Title: Bcap29 (B-cell receptor-associated protein 29), Mus musculus [Q61334]

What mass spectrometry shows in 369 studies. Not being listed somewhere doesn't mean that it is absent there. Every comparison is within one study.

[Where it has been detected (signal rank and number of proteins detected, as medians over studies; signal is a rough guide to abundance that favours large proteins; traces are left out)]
NSC-34 cells  #500 of 6300 (1 study)
N9 microglia  #630 of 6300 (1 study)
hematopoietic progenitor cells  #710 of 6600 (1 study)
BV-2 cells  #860 of 6100 (4 studies, 750 to 1200)
round spermatids  #1000 of 6100 (2 studies, 930 to 1100)
IMG microglial cells  #1300 of 7700 (2 studies, 980 to 1600)
RAW264.7 cells (Mus musculus with Streptococcus suis)  #770 of 2800 (1 study)
spinal cord macrophages  #1300 of 8400 (1 study)
liver-recruited macrophages  #1000 of 4600 (1 study)
immortalized bone marrow-derived macrophages  #1200 of 5700 (2 studies, 1100 to 1200)
Hoxb8-FL cells  #790 of 2600 (1 study)
diaphragm  #1200 of 6100 (1 study)
extensor digitorum longus muscle  #920 of 3400 (2 studies, 660 to 1200)
testis  #1200 of 5200 (9 studies, middle half 1000 to 2300)
bone marrow-derived dendritic cells  #900 of 2900 (2 studies, 590 to 1200)
MH22a cells  #1400 of 6300 (1 study)
heart left ventricle  #1300 of 5000 (3 studies, 660 to 2100)
germinal vesicle oocytes  #1100 of 3800 (2 studies, 980 to 1300)
splenic red pulp macrophages  #1500 of 6400 (1 study)
oocytes  #890 of 2000 (4 studies, 680 to 1300)
flexor digitorum brevis muscle  #810 of 1700 (1 study)
J774A.1 cells  #1500 of 5900 (1 study)
macrophages  #1500 of 5500 (2 studies, 1100 to 1900)
quadriceps muscle  #1200 of 3100 (3 studies, 1100 to 1700)
Hoxb8 progenitor cells  #1500 of 4800 (1 study)
Neuro-2a cells  #1800 of 6900 (3 studies, 1400 to 2700)
spermatocytes  #1800 of 7000 (1 study)
BMA3.1A7 cells  #1600 of 5500 (1 study)
blood progenitor cells  #2000 of 8300 (1 study)
cardiomyocytes  #1700 of 5800 (2 studies, 1500 to 1900)
bone marrow inflammatory monocytes  #1800 of 6700 (1 study)
skeletal muscle fibers  #950 of 1800 (1 study)
bone marrow-derived dendritic cells (Mus musculus with Murine coronavirus)  #1100 of 2600 (1 study)
Ba/F3 cells  #1600 of 5300 (2 studies, 1400 to 1900)
CD8+ T cells  #1900 of 6600 (11 studies, middle half 1100 to 2400)
marginal zone B cells  #1600 of 4900 (1 study)
splenic marginal zone B cells  #1600 of 4900 (1 study)
CD4+ T cells  #2000 of 7100 (6 studies, 1600 to 2900)
Hoxb8-derived macrophages  #1700 of 5100 (2 studies, 1600 to 1800)
cancer-associated fibroblasts  #1800 of 5500 (1 study)
primary neurons  #2300 of 9200 (1 study)
alveolar macrophages  #1500 of 4000 (1 study)
lymph node T cells  #2100 of 7000 (1 study)
fibroblasts  #2300 of 7900 (1 study)
leukemia stem cells  #2000 of 6100 (2 studies, 1700 to 2300)
microglia  #2100 of 6700 (6 studies, 1100 to 3500)
Y1 cells  #1500 of 3400 (1 study)
colon epithelial cells  #2200 of 6800 (3 studies, 2100 to 2900)
natural killer cells  #1800 of 4600 (2 studies, 1500 to 2000)
1-cell embryo  #1000 of 1500 (1 study)
muscle-tendon junction  #1600 of 3400 (1 study)
pancreatic cancer organoids  #1900 of 5100 (1 study)
B16-F10 cells  #2300 of 7400 (1 study)
rectus femoris muscle  #1400 of 2700 (1 study)
cortical astrocytes  #2200 of 6500 (1 study)
RAW264.7 cells  #2000 of 5500 (2 studies, 1400 to 2600)
AML cells  #2000 of 5600 (1 study)
Th17 cells  #2100 of 6000 (1 study)
small cell lung cancer cells  #2100 of 5700 (1 study)
brain endothelial cells  #1800 of 4300 (5 studies, 960 to 2900)
MII oocytes  #2000 of 5200 (3 studies, 1600 to 2600)
intestine  #1900 of 4500 (1 study)
dorsal root ganglion  #2500 of 7900 (3 studies, 1200 to 3000)
Th2 cells  #2400 of 7200 (2 studies, 1200 to 3500)
naive CD8+ T cells  #1900 of 4700 (2 studies, 1900 to 2000)
MutuDC cells  #2300 of 6400 (1 study)
thalamus  #2700 of 8800 (1 study)
T cells  #2200 of 6100 (3 studies, 2000 to 3100)
osteoclasts  #1700 of 3400 (1 study)
forebrain  #2500 of 7600 (1 study)
colon epithelium (Mus musculus with Citrobacter rodentium)  #2300 of 6300 (1 study)
late 2-cell embryo  #2100 of 5200 (2 studies, 1700 to 2500)
LLC cells  #2200 of 5500 (1 study)
gastrocnemius muscle  #1800 of 3800 (4 studies, 1800 to 1900)
skeletal muscle  #1700 of 3200 (12 studies, middle half 1300 to 2000)
superior mesenteric artery  #1500 of 2400 (1 study)
muscle  #1800 of 3500 (2 studies, 1500 to 2000)
B16 cells  #2200 of 5600 (1 study)
NIH-3T3 cells  #2300 of 5700 (3 studies, 2300 to 3600)
C2C12 cells  #2400 of 6100 (2 studies, 1200 to 3500)
cultured microglia  #2600 of 7000 (1 study)
LM3 cells  #2300 of 5800 (1 study)
cardiac endothelial cells  #1400 of 2100 (1 study)
peritoneal macrophages  #2600 of 6800 (1 study)
heart  #2000 of 4300 (18 studies, middle half 1800 to 2500)
prefrontal cortex  #2500 of 6200 (3 studies, 1400 to 3200)
circle of Willis  #2000 of 4000 (1 study)
late 1-cell embryo  #2300 of 5200 (2 studies, 2000 to 2600)
right ventricle  #2200 of 4900 (3 studies, 2000 to 2700)
gastric epithelial cells  #2100 of 4400 (1 study)
Hoxb8-derived neutrophils  #2000 of 3900 (1 study)
immortalized macrophages  #2300 of 4900 (1 study)
bone marrow-derived macrophages  #2500 of 6200 (7 studies, 1400 to 3400)
2-cell embryo  #1500 of 2200 (1 study)
tenocytes  #2500 of 6200 (1 study)
thoracic aorta  #2900 of 7900 (1 study)
left ventricle  #2200 of 4800 (5 studies, 1400 to 3100)
podocytes  #1900 of 3500 (1 study)
cytotoxic T cells  #2700 of 6600 (5 studies, 1400 to 3000)
activated splenocytes  #2300 of 5000 (1 study)
oocytes and preimplantation embryos  #1700 of 2600 (1 study)
glomeruli  #3400 of 9700 (1 study)
tibialis anterior muscle  #1700 of 2500 (2 studies, 1300 to 2100)
lung adenocarcinoma cells  #2600 of 5500 (1 study)
kidney  #3000 of 7400 (5 studies, 2100 to 4200)
liver sinusoidal endothelial cells  #2900 of 6500 (1 study)
full-grown oocytes  #2200 of 3800 (2 studies, 1700 to 2700)
soleus muscle  #2500 of 4800 (5 studies, 980 to 2900)
bone marrow neutrophils  #2100 of 3400 (1 study)
corpus callosum  #2400 of 4500 (1 study)
induced regulatory T cells  #2300 of 3800 (1 study)
subcutaneous adipose tissue  #3400 of 8700 (1 study)
spleen  #3200 of 7500 (9 studies, middle half 2600 to 4000)
hippocampal neurons  #3300 of 8000 (1 study)
lung  #3000 of 6500 (10 studies, middle half 2700 to 3800)
bone marrow  #3200 of 7600 (2 studies, 2800 to 3600)
lung fibroblasts  #3100 of 7100 (1 study)
Paneth cells (Mus musculus with Salmonella enterica)  #2500 of 4600 (1 study)
glomerular endothelial cells  #2400 of 4000 (1 study)
gonadal white adipocytes  #3300 of 7600 (1 study)
E0771 cells  #2900 of 6000 (1 study)
cortex  #3100 of 6700 (1 study)
sciatic nerve  #3200 of 7000 (3 studies, 2300 to 3500)
right atrium  #2800 of 5500 (2 studies, 2400 to 3200)
hypothalamus  #3100 of 6300 (3 studies, 2700 to 3800)
blood basophils  #2300 of 3700 (1 study)
left atrium  #2800 of 5300 (2 studies, 2600 to 3000)
peritoneal exudate cells  #2700 of 4700 (1 study)
striatum  #3200 of 6700 (4 studies, 2900 to 3400)
spinal cord stem cell cultures  #2700 of 4900 (1 study)
brain  #3000 of 6000 (21 studies, middle half 2600 to 3500)
visceral adipose tissue  #3600 of 8700 (1 study)
mast cells  #3200 of 6600 (1 study)
hepatocytes  #3300 of 7100 (2 studies)
embryonic fibroblasts  #3300 of 6800 (11 studies, middle half 2800 to 4700)
retina  #3500 of 7700 (1 study)
epididymal white adipose tissue  #3000 of 5500 (4 studies, 2000 to 3800)
tendon  #2400 of 3600 (1 study)
pancreatic cancer cells  #3400 of 7100 (1 study)
cortical neurons  #3400 of 6900 (3 studies, 2800 to 3500)
peritoneal mast cells  #2800 of 4700 (1 study)
spleen B cells  #3100 of 5900 (2 studies, 2700 to 3600)
hippocampus  #3100 of 5600 (14 studies, middle half 2500 to 3400)
B cells  #3200 of 6000 (3 studies, 1300 to 4000)
cultured hippocampal neurons  #2700 of 4400 (1 study)
kidney tubules  #3200 of 6100 (2 studies, 2800 to 3600)
T-cell blasts  #2700 of 4100 (1 study)
activated B cells  #3600 of 7800 (2 studies, 2700 to 4500)
preosteoclasts  #3100 of 5600 (1 study)
spermatogonia  #3600 of 7300 (1 study)
liver  #3200 of 6000 (29 studies, middle half 2600 to 3700)
small intestine epithelium  #2900 of 4900 (1 study)
cerebellum  #3300 of 6200 (4 studies, 1700 to 4300)
colon  #4000 of 8800 (3 studies, 3900 to 5800)
gonadal adipose tissue  #3500 of 6400 (1 study)
frontal cortex  #2900 of 4200 (1 study)
bone marrow monocytes  #2900 of 4200 (1 study)
pericytes  #3100 of 5000 (1 study)
mIMCD-3 cells  #3000 of 4700 (1 study)
blood myeloid cells  #3400 of 6000 (1 study)
Paneth cells  #3000 of 4600 (1 study)
glomerulus  #3200 of 5000 (2 studies, 2200 to 4100)
intestinal organoids  #3100 of 4600 (1 study)
pancreatic islets  #4300 of 8500 (2 studies)
aorta  #3300 of 4800 (1 study)
embryonic stem cells  #3300 of 4800 (4 studies, 2200 to 4500)
cerebral cortex  #3900 of 6800 (7 studies, 2300 to 4800)
paw skin  #3900 of 6900 (2 studies, 3600 to 4300)
ovary  #3600 of 5900 (1 study)
small intestine  #4000 of 6900 (1 study)
neural retina  #3500 of 5300 (1 study)
subcutaneous white adipose tissue  #4000 of 7100 (2 studies, 3600 to 4400)
spinal cord neural stem cells  #3600 of 5400 (1 study)
cardiac outflow tract  #3900 of 6200 (1 study)
forearm bone  #3900 of 6400 (1 study)
pancreas  #4400 of 7900 (1 study)
brown adipose tissue  #3900 of 6100 (3 studies, 2700 to 4100)
ML-1 cells  #4400 of 7100 (1 study)
femur  #4100 of 6200 (1 study)
MIN6 cells  #4800 of 8300 (1 study)
γδT17 cells  #4200 of 6100 (1 study)
stomach  #4600 of 7400 (2 studies, 4000 to 5200)
large intestine  #4600 of 7300 (1 study)
Hepa 1-6 cells  #4900 of 7800 (1 study)
hepatoma cells  #5300 of 8600 (1 study)
embryo head  #4900 of 7400 (1 study)

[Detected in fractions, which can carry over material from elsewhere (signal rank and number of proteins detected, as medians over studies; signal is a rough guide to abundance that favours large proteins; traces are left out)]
skeletal muscle, integral membranes  #280 of 1100 (1 study)
brain microvessels, microvascular fragments  #820 of 9100 (1 study)
testis, 80S ribosomes  #330 of 1300 (1 study)
B16-F10 cells, protein aggregates  #380 of 1400 (1 study)
bone marrow, membranes  #1200 of 8500 (1 study)
lung, extracellular vesicles  #700 of 2600 (1 study)
brain, extracellular vesicles  #860 of 3700 (1 study)
heart left ventricle, soluble fraction  #1200 of 5500 (1 study)
cerebral cortex, synaptosomes  #2000 of 8100 (1 study)
hippocampus, synaptosomes  #2100 of 8100 (1 study)
embryonic stem cells, chromatin  #2100 of 7900 (1 study)

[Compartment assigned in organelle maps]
endoplasmic reticulum and golgi apparatus  E14TG2a cells
endoplasmic reticulum  cortical neurons

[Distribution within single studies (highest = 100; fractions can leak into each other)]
late 2-cell embryo 100, 4-cell embryo 99, MII oocytes 93, late 1-cell embryo 93, down to blastocyst 36
BV-2 cells 100, microglia 30, cultured microglia 14
skeletal muscle 100, spleen 73, bone marrow 70, brain 64, down to kidney 25
dorsal spinal cord 100, dorsal root ganglion 81, sciatic nerve 61, paw skin 41
fractions of neural stem cells: nucleus 100, whole 65, cytosol 29
fractions of 4T1 cells: 2800 g pellet 100, motile vesicles 46, blebbisomes 46, large extracellular vesicles 38, down to small extracellular vesicles 4

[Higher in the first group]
primary B cells from mouse lymph nodes, activated in culture; LPS + IL-4 stimulation vs naive: 1.6-fold (n=3)
B cells purified from lymph nodes of adult C57BL/6 mice; anti-CD40 (40 h) vs naive: 1.8-fold (n=3)
B cells purified from lymph nodes of adult C57BL/6 mice; anti-CD40 + IL-4 (40 h) vs naive: 2-fold (n=3)
B cells purified from lymph nodes of adult C57BL/6 mice; anti-IgM (40 h) vs naive: 1.8-fold (n=3)
B cells purified from lymph nodes of adult C57BL/6 mice; anti-IgM + anti-CD40 (40 h) vs naive: 1.7-fold (n=3)
B cells purified from lymph nodes of adult C57BL/6 mice; anti-IgM + anti-CD40 + IL-4 (40 h) vs naive: 1.5-fold (n=3)
sorted CD45-intermediate B220-intermediate IgM-negative pro- and pre-B cell precursors from bone marrow of mice; leukemia with heterozygous mutant IL7R vs control pro/pre-B cells: 2.7-fold (n=3)
primary CD4+ T cells from mice transduced with an empty vector; CD3/CD28 activation for 24 h vs non-stimulated, empty vector: 1.8-fold (n=4)
primary CD4+ T cells from mice transduced with an empty vector; CD3/CD28 activation for 48 h vs non-stimulated, empty vector: 2-fold (n=4)
EpCAM+ colonic epithelial cells sorted from distal colon of C57BL/6 mice; wild-type C. rodentium-attached cells (6 dpi) vs uninfected: 1.3-fold (n=3)
EpCAM+ colonic epithelial cells sorted from distal colon of C57BL/6 mice; CRM12 C. rodentium-attached cells (6 dpi) vs uninfected: 1.3-fold (n=3)
mouse embryonic fibroblasts and early iPSC colonies during reprogramming with Yamanaka factors; CYLD-deficient vs wild-type, day 3 of reprogramming: 1.6-fold (n=3)
immortalized mouse embryonic fibroblasts; Clpp knockout vs control, both with non-targeting siRNA: quantified only in CLPP KO (n=3)
immortalized mouse embryonic fibroblasts; Clpp knockout plus Lonp1 knockdown vs control: quantified only in CLPP KO + LONP1 KD (n=3)
hearts of mice; Rbm20-R636Q homozygous (DCM) vs wild type, both given PBS: 1.4-fold (n=4)
hippocampus of adult mice; type 2 diabetes (DMSO vehicle) vs healthy control: quantified only in diabetic DMSO (n=4)
kidney of C57BL/6J mice; 4 weeks vs 1 week of age: 1.6-fold (n=10)
Slc33a1 knockout KPK mouse lung cancer cells; Slc33a1 knockout with empty vector vs Slc33a1 cDNA add-back: 1.6-fold (n=3)
livers of adult female mice after 24 h fasting; hepatocyte Tsc1 knockout with RagA GTP vs wild type: 1.4-fold (n=4)
liver of mice; liver-specific Lonp1 knockout vs wild type: 1.6-fold (n=3)
cytoplasmic fraction of livers from 3-month-old C57BL/6 mice; hepatocyte-specific Atg7 knockout vs control: 2.3-fold
liver of mice; treadmill exercise training vs sedentary, both on a high-fat diet: 1.5-fold (n=8)
cultured primary mouse mast cells; IgE, IL-4 and IL-33 vs untreated: 1.6-fold (n=4)
oocytes isolated from mouse ovaries; postnatal day 5 vs day 2: 2.8-fold (n=6)
oocytes isolated from mouse ovaries; postnatal day 10 vs day 5: 2.4-fold (n=6)
pancreatic islets of female mice; beta-cell Vps41 knockout vs floxed control: 2.3-fold (n=3)
paw skin (dermis and epidermis) of C57BL/6J mice; 14-week-old vs 4-week-old females: 1.9-fold (n=4)
mouse RAW264.7 macrophage cells; heat stress vs control: 1.7-fold (n=3)
sorted male germ cells from mouse testis; zygotene vs leptotene spermatocytes: 2.2-fold (n=3)
sorted male germ cells from mouse testis; early pachytene vs zygotene spermatocytes: 1.6-fold (n=3)

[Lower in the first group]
splenic CD23+ B cells from mice, purified and stimulated in vitro; TLR9 ligand added vs none, in wild-type B cells stimulated with anti-IgM and anti-CD40: 1.4-fold (n=4)
splenic CD23+ B cells from mice, purified and stimulated in vitro; TLR9 ligand added vs none, in Rock1 knockout B cells stimulated with anti-IgM and anti-CD40: 1.5-fold (n=4)
mouse embryonic stem cell-derived gastruloids; 48 h vs 0 h: quantified only in 0 h (n=3)
mouse embryonic stem cell-derived gastruloids; 72 h vs 0 h: quantified only in 0 h (n=3)
mouse embryonic stem cell-derived gastruloids; 96 h vs 0 h: quantified only in 0 h (n=3)
mouse embryonic stem cell-derived gastruloids; 120 h vs 0 h: quantified only in 0 h (n=3)
mini-gut organoids grown from mouse Lgr5+ intestinal stem cells in Matrigel; differentiated enterocyte-like state (Wnt inhibition with IWP-2) vs crypt-like state (Wnt stimulation with CHIR99021): 1.7-fold (n=3)
mini-gut organoids grown in Matrigel from mouse Lgr5+ intestinal stem cells; differentiated (Wnt inhibition, IWP-2) vs crypt-like (Wnt stimulation, CHIR99021): 1.7-fold (n=3)
liver of mice; high-fat diet vs normal chow diet: 2.4-fold (n=8)
mouse MH22a hepatoma cells; tirapazamine-resistant subline (kept in 5 µM tirapazamine) vs parental line: 1.4-fold (n=3)
oocyte-like cells (mini-oocytes) induced in culture from mouse embryonic stem cells vs fully grown oocytes collected from ovaries of mice; 4F mini-oocytes (day 21) vs in vivo fully grown oocytes: 4.7-fold (n=3)
superior mesenteric artery of 14-week-old mice; smooth muscle-specific LRP1 knockout vs wild type: 1.8-fold (n=4)
in vitro polarised CD4+ T cells from spleen and lymph nodes of mice; HDAC1 knockout vs wild type, under classical Th2 polarisation: 1.4-fold (n=4)

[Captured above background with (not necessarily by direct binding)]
Strep-Tactin pull-downs from short-term expanded primary CD4+ T cells of mice; CD5-OST pull-down vs wild-type control pull-down, anti-CD3 and anti-CD4 stimulation for 300 s: quantified only in CD5 300 s (n=3)
streptavidin pull-downs from mouse MuTuDC dendritic cells expressing TurboID-IRAP; biotin added vs no biotin, after yeast cell uptake: quantified only in with biotin (n=4)

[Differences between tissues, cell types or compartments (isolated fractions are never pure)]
extracellular vesicles from mouse 4T1 breast cancer cells; MoVes vs small EVs: 11-fold higher (n=3)
Mus musculus; brain capillary fraction vs whole brain lysate: 1.8-fold higher (n=4)
Mus musculus; isolated brain endothelial cells vs full brain tissue: 2.2-fold higher (n=4)
Mus musculus; kidney vs brain: 1.4-fold lower (n=2)
Mus musculus; liver vs kidney: 1.4-fold lower (n=4)
Mus musculus; liver vs brain: 1.7-fold lower (n=2)
Mus musculus membranes; lung vs liver: 3.7-fold higher (n=3)
Mus musculus nuclear extract; lung vs liver, ZT7: 3.4-fold higher (n=3)
Mus musculus nuclear extract; lung vs liver, ZT10: 2.6-fold higher (n=3)
Mus musculus; mesangial cells vs endothelial cells: 2-fold lower (n=5)
mouse neural stem cells; nucleus vs whole cell input: 1.5-fold higher (n=4)
mouse neural stem cells; nucleus vs cytosol: 3.3-fold higher (n=4)
Mus musculus T-cell blasts; exosomes vs parental cell lysate: 7.4-fold higher (n=3)
Mus musculus T-cell blasts; TIS vs parental cell lysate: 2.5-fold higher (n=3)